Title: ARL1, ADP-ribosylation factor-like protein 1 in Equus caballus [A0A5F5Q041]

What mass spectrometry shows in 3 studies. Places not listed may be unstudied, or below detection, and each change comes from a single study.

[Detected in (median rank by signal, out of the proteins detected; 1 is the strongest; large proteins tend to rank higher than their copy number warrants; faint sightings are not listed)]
• common digital extensor tendon  rank 1100 of 3800 (1 study)
• superficial digital flexor tendon  rank 1300 of 4600 (1 study)
• deep digital flexor tendon  rank 1300 of 3900 (1 study)
• articular cartilage  rank 1100 of 3000 (1 study)
• myofibroblasts  rank 1500 of 3200 (1 study)